Title: TG 17:0_18:1_18:2

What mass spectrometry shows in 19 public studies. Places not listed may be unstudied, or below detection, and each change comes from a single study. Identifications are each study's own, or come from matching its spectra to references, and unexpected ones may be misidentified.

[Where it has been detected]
• blood plasma (Homo sapiens): 3 studies
• liver (Mus musculus): 2 studies
• head (Drosophila melanogaster): 1 study
• whole body (Haemonchus contortus): 1 study
• dedifferentiated liposarcoma cells (Homo sapiens): 1 study
• MIA PaCa-2 cells (Homo sapiens): 1 study
• PANC-1 cells (Homo sapiens): 1 study
• blood (Homo sapiens): 1 study
• dorsolateral prefrontal cortex (Homo sapiens): 1 study
• white adipose tissue (Homo sapiens): 1 study
• adrenal gland (Mus musculus): 1 study
• brown adipose tissue (Mus musculus): 1 study
• ear skin (Mus musculus): 1 study
• eye (Mus musculus): 1 study
• kidney (Mus musculus): 1 study
• skeletal muscle (Mus musculus): 1 study
• small intestine (Mus musculus): 1 study
• testis (Mus musculus): 1 study
• white adipose tissue (Mus musculus): 1 study
• blood plasma (Mus musculus): 1 study
• basal ganglia (Mus musculus): 1 study
• cerebellum (Mus musculus): 1 study
• cerebral cortex (Mus musculus): 1 study
• hippocampus (Mus musculus): 1 study
• hypothalamus (Mus musculus): 1 study
• medulla (Mus musculus): 1 study
• midbrain (Mus musculus): 1 study
• olfactory bulb (Mus musculus): 1 study
• pons (Mus musculus): 1 study
• thalamus (Mus musculus): 1 study
• retina (Mus musculus): 1 study
• blood serum (Mus musculus): 1 study
• adipose tissue (Mus musculus): 1 study
• inguinal adipose tissue (Mus musculus): 1 study
• perigonadal adipose tissue (Mus musculus): 1 study
• heart (Mus musculus): 1 study
• brain (Mus musculus): 1 study

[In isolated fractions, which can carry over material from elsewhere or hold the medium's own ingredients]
• heart, mitochondria (Mus musculus): 1 study

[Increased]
• diabetic kidney disease vs healthy control — blood plasma of adult human donors — 1.5x (n=15)